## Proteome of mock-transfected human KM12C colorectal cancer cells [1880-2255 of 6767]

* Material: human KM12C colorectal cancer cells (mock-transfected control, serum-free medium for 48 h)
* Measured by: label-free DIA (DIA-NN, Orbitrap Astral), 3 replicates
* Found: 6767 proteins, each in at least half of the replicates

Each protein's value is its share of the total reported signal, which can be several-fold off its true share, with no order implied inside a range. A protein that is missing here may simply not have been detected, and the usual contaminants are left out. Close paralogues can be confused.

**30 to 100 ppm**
Symbol	Accession	Description
AAAS	Q9NRG9	Aladin
ACADSB	P45954	Short/branched chain specific acyl-CoA dehydrogenase, mitochondrial
ACBD3	Q9H3P7	Golgi resident protein GCP60
ACP6	Q9NPH0	Lysophosphatidic acid phosphatase type 6
ACSF3	Q4G176	Malonate--CoA ligase ACSF3, mitochondrial
ADAM10	O14672	Disintegrin and metalloproteinase domain-containing protein 10
ADK	P55263	Adenosine kinase
ADNP	Q9H2P0	Activity-dependent neuroprotector homeobox protein
ADRM1	Q16186	Proteasomal ubiquitin receptor ADRM1
AK6	Q9Y3D8	Adenylate kinase isoenzyme 6
ALDH5A1	P51649	Succinate-semialdehyde dehydrogenase, mitochondrial
AMPD2	Q01433	AMP deaminase 2
ANKHD1	Q8IWZ3	Ankyrin repeat and KH domain-containing protein 1
ANKLE2	Q86XL3	Ankyrin repeat and LEM domain-containing protein 2
AP2A1	O95782	AP-2 complex subunit alpha-1
ARFIP1	P53367	Arfaptin-1
ARHGAP18	Q8N392	Rho GTPase-activating protein 18
ARHGAP26	Q9UNA1	Rho GTPase-activating protein 26
ARHGAP4	P98171	Rho GTPase-activating protein 4
ARHGEF7	Q14155	Rho guanine nucleotide exchange factor 7
ARL8A	Q96BM9	ADP-ribosylation factor-like protein 8A
ARMC10	Q8N2F6	Armadillo repeat-containing protein 10
ASB6	Q9NWX5	Ankyrin repeat and SOCS box protein 6
ATG16L1	Q676U5	Autophagy-related protein 16-1
ATL3	Q6DD88	Atlastin-3
ATP6AP1	Q15904	V-type proton ATPase subunit S1
ATP6V1H	Q9UI12	V-type proton ATPase subunit H
BABAM2	Q9NXR7	BRISC and BRCA1-A complex member 2
BAIAP2L1	Q9UHR4	BAR/IMD domain-containing adapter protein 2-like 1
BDH1	Q02338	D-beta-hydroxybutyrate dehydrogenase, mitochondrial
BRI3BP	Q8WY22	BRI3-binding protein
CARS2	Q9HA77	Probable cysteine--tRNA ligase, mitochondrial
CASP6	P55212	Caspase-6
CBFB	Q13951	Core-binding factor subunit beta
CCNH	P51946	Cyclin-H
CD2AP	Q9Y5K6	CD2-associated protein
CD47	Q08722	Leukocyte surface antigen CD47
CD59	P13987	CD59 glycoprotein
CD63	P08962	CD63 antigen
CDC123	O75794	Translation initiation factor eIF2 assembly protein
CDC34	P49427	Ubiquitin-conjugating enzyme E2 R1
CDC73	Q6P1J9	Parafibromin
CDK5RAP3	Q96JB5	CDK5 regulatory subunit-associated protein 3
CEBPB	P17676	CCAAT/enhancer-binding protein beta
CHDH	Q8NE62	Choline dehydrogenase, mitochondrial
CISD1	Q9NZ45	CDGSH iron-sulfur domain-containing protein 1
CLNS1A	P54105	Methylosome subunit pICln
CLPB	Q9H078	Mitochondrial disaggregase
CLTA	P09496	Clathrin light chain A
CLYBL	Q8N0X4	Citramalyl-CoA lyase, mitochondrial
CMSS1	Q9BQ75	Protein CMSS1
COMT	P21964	Catechol O-methyltransferase
COPG2	Q9UBF2	Coatomer subunit gamma-2
COQ7	Q99807	NADPH-dependent 3-demethoxyubiquinone 3-hydroxylase, mitochondrial
CORO7	P57737	Coronin-7
COX20	Q5RI15	Cytochrome c oxidase assembly protein COX20, mitochondrial
CPSF2	Q9P2I0	Cleavage and polyadenylation specificity factor subunit 2
CPVL	Q9H3G5	Probable serine carboxypeptidase CPVL
CTH	P32929	Cystathionine gamma-lyase
CTR9	Q6PD62	RNA polymerase-associated protein CTR9 homolog
DCK	P27707	Deoxycytidine kinase
DCPS	Q96C86	m7GpppX diphosphatase
DCTD	P32321	Deoxycytidylate deaminase
DCUN1D1	Q96GG9	DCN1-like protein 1
DCUN1D5	Q9BTE7	DCN1-like protein 5
DDX49	Q9Y6V7	Probable ATP-dependent RNA helicase DDX49
DECR2	Q9NUI1	Peroxisomal 2,4-dienoyl-CoA reductase [(3E)-enoyl-CoA-producing]
DERL1	Q9BUN8	Derlin-1
DFFA	O00273	DNA fragmentation factor subunit alpha
DHFR	P00374	Dihydrofolate reductase
DHRS1	Q96LJ7	Dehydrogenase/reductase SDR family member 1
DHX30	Q7L2E3	ATP-dependent RNA helicase DHX30
DHX37	Q8IY37	Probable ATP-dependent RNA helicase DHX37
DNMT1	P26358	DNA (cytosine-5)-methyltransferase 1
DRG2	P55039	Developmentally-regulated GTP-binding protein 2
DSG2	Q14126	Desmoglein-2
EARS2	Q5JPH6	Nondiscriminating glutamyl-tRNA synthetase EARS2, mitochondrial
ECI2	O75521	Enoyl-CoA delta isomerase 2
ECT2	Q9H8V3	Protein ECT2
EEA1	Q15075	Early endosome antigen 1
EEF1E1	O43324	Eukaryotic translation elongation factor 1 epsilon-1
EFL1	Q7Z2Z2	Elongation factor-like GTPase 1
EHD1	Q9H4M9	EH domain-containing protein 1
EIF2A	Q9BY44	Eukaryotic translation initiation factor 2A
EIF2B4	Q9UI10	Translation initiation factor eIF2B subunit delta
ELP1	O95163	Elongator complex protein 1
EMC2	Q15006	ER membrane protein complex subunit 2
EMC7	Q9NPA0	Endoplasmic reticulum membrane protein complex subunit 7
EXOC7	Q9UPT5	Exocyst complex component 7
EXOSC6	Q5RKV6	Exosome complex component MTR3
EXOSC8	Q96B26	Exosome complex component RRP43
EXOSC9	Q06265	Exosome complex component RRP45
FAH	P16930	Fumarylacetoacetase
FHL2	Q14192	Four and a half LIM domains protein 2
FKBP1A	P62942	Peptidyl-prolyl cis-trans isomerase FKBP1A
FLOT2	Q14254	Flotillin-2
FTSJ3	Q8IY81	pre-rRNA 2'-O-ribose RNA methyltransferase FTSJ3
FUCA1	P04066	Tissue alpha-L-fucosidase
FUS	P35637	RNA-binding protein FUS
GALNT1	Q10472	Polypeptide N-acetylgalactosaminyltransferase 1
GALNT12	Q8IXK2	Polypeptide N-acetylgalactosaminyltransferase 12
GALNT6	Q8NCL4	Polypeptide N-acetylgalactosaminyltransferase 6
GAPVD1	Q14C86	GTPase-activating protein and VPS9 domain-containing protein 1
GBE1	Q04446	1,4-alpha-glucan-branching enzyme
GBF1	Q92538	Golgi-specific brefeldin A-resistance guanine nucleotide exchange factor 1
GGH	Q92820	Gamma-glutamyl hydrolase
GHDC	Q8N2G8	GH3 domain-containing protein
GIPC1	O14908	PDZ domain-containing protein GIPC1
GLTP	Q9NZD2	Glycolipid transfer protein
GMPPA	Q96IJ6	Mannose-1-phosphate guanylyltransferase regulatory subunit alpha
GNL1	P36915	Guanine nucleotide-binding protein-like 1
GNL2	Q13823	Nucleolar GTP-binding protein 2
GNS	P15586	N-acetylglucosamine-6-sulfatase
GOLGB1	Q14789	Golgin subfamily B member 1
GOPC	Q9HD26	Golgi-associated PDZ and coiled-coil motif-containing protein
GORASP1	Q9BQQ3	Golgi reassembly-stacking protein 1
GOSR1	O95249	Golgi SNAP receptor complex member 1
GPKOW	Q92917	G-patch domain and KOW motifs-containing protein
GSK3B	P49841	Glycogen synthase kinase-3 beta
GTF2F2	P13984	General transcription factor IIF subunit 2
GTF3C1	Q12789	General transcription factor 3C polypeptide 1
GTF3C2	Q8WUA4	General transcription factor 3C polypeptide 2
HARS2	P49590	Histidine--tRNA ligase, mitochondrial
HCCS	P53701	Holocytochrome c-type synthase
HELLS	Q9NRZ9	Lymphoid-specific helicase
HGS	O14964	Hepatocyte growth factor-regulated tyrosine kinase substrate
HLA-B	P01889	HLA class I histocompatibility antigen, B alpha chain
HMGN1	P05114	Non-histone chromosomal protein HMG-14
HS1BP3	Q53T59	HCLS1-binding protein 3
HSD17B2	P37059	17-beta-hydroxysteroid dehydrogenase type 2
HSPA14	Q0VDF9	Heat shock 70 kDa protein 14
HSPH1	Q92598	Heat shock protein 105 kDa
HTATIP2	Q9BUP3	Protein HTATIP2
IBA57	Q5T440	Iron-sulfur cluster assembly factor IBA57, mitochondrial
IDE	P14735	Insulin-degrading enzyme
IGBP1	P78318	Immunoglobulin-binding protein 1
IMPDH1	P20839	Inosine-5'-monophosphate dehydrogenase 1
INTS11	Q5TA45	Integrator complex subunit 11
IPO9	Q96P70	Importin-9
IRF3	Q14653	Interferon regulatory factor 3
IRS2	Q9Y4H2	Insulin receptor substrate 2
IWS1	Q96ST2	Protein IWS1 homolog
JTB	O76095	Protein JTB
KDM5C	P41229	Lysine-specific demethylase 5C
KIF11	P52732	Kinesin-like protein KIF11
KIF2C	Q99661	Kinesin-like protein KIF2C
KIF3B	O15066	Kinesin-like protein KIF3B
KPNA4	O00629	Importin subunit alpha-3
LACTB	P83111	Serine beta-lactamase-like protein LACTB, mitochondrial
LAMTOR4	Q0VGL1	Ragulator complex protein LAMTOR4
LARP4	Q71RC2	La-related protein 4
LAS1L	Q9Y4W2	Ribosomal biogenesis protein LAS1L
LCLAT1	Q6UWP7	Lysocardiolipin acyltransferase 1
LEMD2	Q8NC56	LEM domain-containing protein 2
LHPP	Q9H008	Phospholysine phosphohistidine inorganic pyrophosphate phosphatase
LIG3	P49916	DNA ligase 3
LIMA1	Q9UHB6	LIM domain and actin-binding protein 1
LMO7	Q8WWI1	LIM domain only protein 7
LPCAT1	Q8NF37	Lysophosphatidylcholine acyltransferase 1
LRPAP1	P30533	Alpha-2-macroglobulin receptor-associated protein
LRRC57	Q8N9N7	Leucine-rich repeat-containing protein 57
LSG1	Q9H089	Large subunit GTPase 1 homolog
LSR	Q86X29	Lipolysis-stimulated lipoprotein receptor
MAP1S	Q66K74	Microtubule-associated protein 1S
MAPRE2	Q15555	Microtubule-associated protein RP/EB family member 2
MARK2	Q7KZI7	Serine/threonine-protein kinase MARK2
MARS2	Q96GW9	Methionine--tRNA ligase, mitochondrial
MAX	P61244	Protein max
MCCC1	Q96RQ3	Methylcrotonoyl-CoA carboxylase subunit alpha, mitochondrial
MECR	Q9BV79	Enoyl-[acyl-carrier-protein] reductase, mitochondrial
MEPCE	Q7L2J0	7SK snRNA methylphosphate capping enzyme
MFAP1	P55081	Microfibrillar-associated protein 1
MGST2	Q99735	Microsomal glutathione S-transferase 2
MISP	Q8IVT2	Mitotic interactor and substrate of PLK1
MKI67	P46013	Proliferation marker protein Ki-67
MLKL	Q8NB16	Mixed lineage kinase domain-like protein
MMUT	P22033	Methylmalonyl-CoA mutase, mitochondrial
MOB4	Q9Y3A3	MOB-like protein phocein
MORC2	Q9Y6X9	ATPase MORC2
MORC3	Q14149	MORC family CW-type zinc finger protein 3
MPRIP	Q6WCQ1	Myosin phosphatase Rho-interacting protein
MPST	P25325	3-mercaptopyruvate sulfurtransferase
MRPL10	Q7Z7H8	Large ribosomal subunit protein uL10m
MRPL15	Q9P015	Large ribosomal subunit protein uL15m
MRPL19	P49406	Large ribosomal subunit protein bL19m
MRPL54	Q6P161	Large ribosomal subunit protein mL54
MRPS2	Q9Y399	Small ribosomal subunit protein uS2m
MRPS21	P82921	Small ribosomal subunit protein bS21m
MRPS35	P82673	Small ribosomal subunit protein mS35
MSH2	P43246	DNA mismatch repair protein Msh2
MSH6	P52701	DNA mismatch repair protein Msh6
MTFP1	Q9UDX5	Mitochondrial fission process protein 1
MTHFD1L	Q6UB35	Monofunctional C1-tetrahydrofolate synthase, mitochondrial
MTHFS	P49914	5-formyltetrahydrofolate cyclo-ligase
MTX2	O75431	Metaxin-2
MVD	P53602	Diphosphomevalonate decarboxylase
MVK	Q03426	Mevalonate kinase
MYO18A	Q92614	Unconventional myosin-XVIIIa
MYO1B	O43795	Unconventional myosin-Ib
MYO1C	O00159	Unconventional myosin-Ic
NAP1L1	P55209	Nucleosome assembly protein 1-like 1
NARS2	Q96I59	Asparaginyl-tRNA synthetase
NCBP2	P52298	Nuclear cap-binding protein subunit 2
NCK1	P16333	SH2/SH3 adapter protein NCK1
NDUFA9	Q16795	NADH dehydrogenase [ubiquinone] 1 alpha subcomplex subunit 9, mitochondrial
NEK9	Q8TD19	Serine/threonine-protein kinase Nek9
NFKB2	Q00653	Nuclear factor NF-kappa-B p100 subunit
NIPSNAP3A	Q9UFN0	Protein NipSnap homolog 3A
NME3	Q13232	Nucleoside diphosphate kinase 3
NOA1	Q8NC60	Nitric oxide-associated protein 1
NOC4L	Q9BVI4	Nucleolar complex protein 4 homolog
NOL10	Q9BSC4	Nucleolar protein 10
NOL4L	Q96MY1	Nucleolar protein 4-like
NOPCHAP1	Q8N5I9	NOP protein chaperone 1
NOSIP	Q9Y314	Nitric oxide synthase-interacting protein
NPAS2	Q99743	Neuronal PAS domain-containing protein 2
NPC1	O15118	NPC intracellular cholesterol transporter 1
NPC2	P61916	NPC intracellular cholesterol transporter 2
NPLOC4	Q8TAT6	Nuclear protein localization protein 4 homolog
NSDHL	Q15738	Sterol-4-alpha-carboxylate 3-dehydrogenase, decarboxylating
NSFL1C	Q9UNZ2	NSFL1 cofactor p47
NSUN5	Q96P11	28S rRNA (cytosine-C(5))-methyltransferase
NUDT19	A8MXV4	Acyl-coenzyme A diphosphatase NUDT19
NUFIP2	Q7Z417	FMR1-interacting protein NUFIP2
NUP214	P35658	Nuclear pore complex protein Nup214
NUP50	Q9UKX7	Nuclear pore complex protein Nup50
NUP88	Q99567	Nuclear pore complex protein Nup88
OARD1	Q9Y530	ADP-ribose glycohydrolase OARD1
OSBP2	Q969R2	Oxysterol-binding protein 2
OSBPL8	Q9BZF1	Oxysterol-binding protein-related protein 8
P4HA1	P13674	Prolyl 4-hydroxylase subunit alpha-1
PALLD	Q8WX93	Palladin
PARS2	Q7L3T8	Probable proline--tRNA ligase, mitochondrial
PCCA	P05165	Propionyl-CoA carboxylase alpha chain, mitochondrial
PCCB	P05166	Propionyl-CoA carboxylase beta chain, mitochondrial
PCMT1	P22061	Protein-L-isoaspartate(D-aspartate) O-methyltransferase
PELP1	Q8IZL8	Proline-, glutamic acid- and leucine-rich protein 1
PEX11B	O96011	Peroxisomal membrane protein 11B
PGRMC2	O15173	Membrane-associated progesterone receptor component 2
PHAX	Q9H814	Phosphorylated adapter RNA export protein
PHLDA1	Q8WV24	Pleckstrin homology-like domain family A member 1
PIGS	Q96S52	GPI-anchor transamidase component PIGS
PITHD1	Q9GZP4	PITH domain-containing protein 1
PKN2	Q16513	Serine/threonine-protein kinase N2
PKP4	Q99569	Plakophilin-4
PLA2G4A	P47712	Cytosolic phospholipase A2
PLBD1	Q6P4A8	Phospholipase B-like 1
PLIN3	O60664	Perilipin-3
PLOD1	Q02809	Procollagen-lysine,2-oxoglutarate 5-dioxygenase 1
PLXNB2	O15031	Plexin-B2
PMVK	Q15126	Phosphomevalonate kinase
PNKP	Q96T60	Bifunctional polynucleotide phosphatase/kinase
PODXL	O00592	Podocalyxin
POF1B	Q8WVV4	Protein POF1B
POLR1B	Q9H9Y6	DNA-directed RNA polymerase I subunit RPA2
POLR1D	P0DPB6	DNA-directed RNA polymerases I and III subunit RPAC2
POLR2C	P19387	DNA-directed RNA polymerase II subunit RPB3
POLR2H	P52434	DNA-directed RNA polymerases I, II, and III subunit RPABC3
PPIE	Q9UNP9	Peptidyl-prolyl cis-trans isomerase E
PPIH	O43447	Peptidyl-prolyl cis-trans isomerase H
PPIL1	Q9Y3C6	Peptidyl-prolyl cis-trans isomerase-like 1
PPP2R5E	Q16537	Serine/threonine-protein phosphatase 2A 56 kDa regulatory subunit epsilon isoform
PPP5C	P53041	Serine/threonine-protein phosphatase 5
PRAF2	O60831	PRA1 family protein 2
PRKAR1A	P10644	cAMP-dependent protein kinase type I-alpha regulatory subunit
PRRC2C	Q9Y520	Protein PRRC2C
PSEN1	P49768	Presenilin-1
PSMB1	P20618	Proteasome subunit beta type-1
PSME3IP1	Q9GZU8	PSME3-interacting protein
PTBP3	O95758	Polypyrimidine tract-binding protein 3
PTDSS2	Q9BVG9	Phosphatidylserine synthase 2
PTPN23	Q9H3S7	Tyrosine-protein phosphatase non-receptor type 23
PUM1	Q14671	Pumilio homolog 1
PUM3	Q15397	Pumilio homolog 3
PUS7	Q96PZ0	Pseudouridylate synthase 7 homolog
PVR	P15151	Poliovirus receptor
QTRT1	Q9BXR0	Queuine tRNA-ribosyltransferase catalytic subunit 1
RABGEF1	Q9UJ41	Rab5 GDP/GTP exchange factor
RABGGTB	P53611	Geranylgeranyl transferase type-2 subunit beta
RALGAPB	Q86X10	Ral GTPase-activating protein subunit beta
RANBP3	Q9H6Z4	Ran-binding protein 3
RAP1GDS1	P52306	Rap1 GTPase-GDP dissociation stimulator 1
RAP2B	P61225	Ras-related protein Rap-2b
RASA1	P20936	Ras GTPase-activating protein 1
RBBP6	Q7Z6E9	E3 ubiquitin-protein ligase RBBP6
RBM15	Q96T37	RNA-binding protein 15
RBM17	Q96I25	Splicing factor 45
RBMX	P38159	RNA-binding motif protein, X chromosome
RFC2	P35250	Replication factor C subunit 2
RHEB	Q15382	GTP-binding protein Rheb
RHPN2	Q8IUC4	Rhophilin-2
RIC8A	Q9NPQ8	Chaperone Ric-8A
RIDA	P52758	2-iminobutanoate/2-iminopropanoate deaminase
RMDN1	Q96DB5	Regulator of microtubule dynamics protein 1
RNF40	O75150	E3 ubiquitin-protein ligase BRE1B
RPIA	P49247	Ribose-5-phosphate isomerase
RPP25	Q9BUL9	Ribonuclease P protein subunit p25
RPP38	P78345	Ribonuclease P protein subunit p38
RPRD1A	Q96P16	Regulation of nuclear pre-mRNA domain-containing protein 1A
RRAS2	P62070	Ras-related protein R-Ras2
RRP1	P56182	Ribosomal RNA processing protein 1 homolog A
RTF1	Q92541	RNA polymerase-associated protein RTF1 homolog
RUSF1	Q96GQ5	RUS family member 1
SAFB	Q15424	Scaffold attachment factor B1
SAR1B	Q9Y6B6	Small COPII coat GTPase SAR1B
SCD	O00767	Stearoyl-CoA desaturase
SCLY	Q96I15	Selenocysteine lyase
SCRN1	Q12765	Secernin-1
SDF2L1	Q9HCN8	Stromal cell-derived factor 2-like protein 1
SEC23A	Q15436	Protein transport protein Sec23A
SEC23IP	Q9Y6Y8	SEC23-interacting protein
SH3GLB1	Q9Y371	Endophilin-B1
SH3GLB2	Q9NR46	Endophilin-B2
SIAE	Q9HAT2	Sialate O-acetylesterase
SKP1	P63208	S-phase kinase-associated protein 1
SKP2	Q13309	S-phase kinase-associated protein 2
SLC27A2	O14975	Long-chain fatty acid transport protein 2
SLC35A1	P78382	CMP-sialic acid transporter
SLC44A1	Q8WWI5	Choline transporter-like protein 1
SLC7A1	P30825	High affinity cationic amino acid transporter 1
SLX9	Q9NSI2	Ribosome biogenesis protein SLX9 homolog
SMARCA5	O60264	SWI/SNF-related matrix-associated actin-dependent regulator of chromatin subfamily A member 5
SMNDC1	O75940	Survival of motor neuron-related-splicing factor 30
SNAP29	O95721	Synaptosomal-associated protein 29
SNTB1	Q13884	Beta-1-syntrophin
SNTB2	Q13425	Beta-2-syntrophin
SPRYD4	Q8WW59	SPRY domain-containing protein 4
SPTLC2	O15270	Serine palmitoyltransferase 2
SRC	P12931	Proto-oncogene tyrosine-protein kinase Src
SRI	P30626	Sorcin
SRPK1	Q96SB4	SRSF protein kinase 1
SRPRB	Q9Y5M8	Signal recognition particle receptor subunit beta
SRSF4	Q08170	Serine/arginine-rich splicing factor 4
ST3GAL4	Q11206	CMP-N-acetylneuraminate-beta-galactosamide-alpha-2,3-sialyltransferase 4
STX5	Q13190	Syntaxin-5
STXBP1	P61764	Syntaxin-binding protein 1
STXBP3	O00186	Syntaxin-binding protein 3
SYMPK	Q92797	Symplekin
SZT2	Q5T011	KICSTOR complex protein SZT2
TANC1	Q9C0D5	Protein TANC1
TBL1XR1	Q9BZK7	F-box-like/WD repeat-containing protein TBL1XR1
TFB1M	Q8WVM0	Dimethyladenosine transferase 1, mitochondrial
THOP1	P52888	Thimet oligopeptidase
THUMPD3	Q9BV44	tRNA (guanine(6)-N(2))-methyltransferase THUMP3
TMEM11	P17152	Transmembrane protein 11, mitochondrial
TMEM30A	Q9NV96	Cell cycle control protein 50A
TMOD3	Q9NYL9	Tropomodulin-3
TNPO2	O14787	Transportin-2
TOLLIP	Q9H0E2	Toll-interacting protein
TRAPPC3	O43617	Trafficking protein particle complex subunit 3
TSPAN6	O43657	Tetraspanin-6
TTYH3	Q9C0H2	Protein tweety homolog 3
TXNDC12	O95881	Thioredoxin domain-containing protein 12
UBAP2L	Q14157	Ubiquitin-associated protein 2-like
UBE2C	O00762	Ubiquitin-conjugating enzyme E2 C
UBFD1	O14562	Ubiquitin domain-containing protein UBFD1
UBL5	Q9BZL1	Ubiquitin-like protein 5
UBR4	Q5T4S7	E3 ubiquitin-protein ligase UBR4
UBTF	P17480	Nucleolar transcription factor 1
UPF2	Q9HAU5	Regulator of nonsense transcripts 2
UTP3	Q9NQZ2	Something about silencing protein 10
VAC14	Q08AM6	Protein VAC14 homolog
VAMP8	Q9BV40	Vesicle-associated membrane protein 8
VAT1	Q99536	Synaptic vesicle membrane protein VAT-1 homolog
VAV2	P52735	Guanine nucleotide exchange factor VAV2
VPS28	Q9UK41	Vacuolar protein sorting-associated protein 28 homolog
VPS4A	Q9UN37	Vacuolar protein sorting-associated protein 4A
VPS4B	O75351	Vacuolar protein sorting-associated protein 4B
VWA8	A3KMH1	von Willebrand factor A domain-containing protein 8
WASH3P/WASH2P	C4AMC7	Putative WAS protein family homolog 3
WDR3	Q9UNX4	WD repeat-containing protein 3
XRCC1	P18887	DNA repair protein XRCC1
ZFAND1	Q8TCF1	AN1-type zinc finger protein 1
ZNF106	Q9H2Y7	Zinc finger protein 106
ZNF622	Q969S3	Cytoplasmic 60S subunit biogenesis factor ZNF622
ZW10	O43264	Centromere/kinetochore protein zw10 homolog